Ixodes ricinus Putative ca2+-binding actin-bundling protein (A0A6B0VFB5)

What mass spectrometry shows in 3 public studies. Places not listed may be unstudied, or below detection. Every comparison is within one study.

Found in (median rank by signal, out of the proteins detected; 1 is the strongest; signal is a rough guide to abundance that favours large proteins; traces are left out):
midgut [no. 28 of 820 (3 studies, 17 to 180)]

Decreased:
midgut of Ixodes ricinus nymphs | two days of feeding vs unfed | 3.5x (n=3)
midgut of adult female Ixodes ricinus ticks | 1 day of feeding vs unfed | 1.5x (n=3)
midgut of adult female Ixodes ricinus ticks | 3 days of feeding vs unfed | 2.1x (n=3)
midgut of adult female Ixodes ricinus ticks | 5 days of feeding vs unfed | 2.2x (n=3)
midgut of adult female Ixodes ricinus ticks | 4 days after detachment vs unfed | 8.4x (n=3); this study has 2 more such comparisons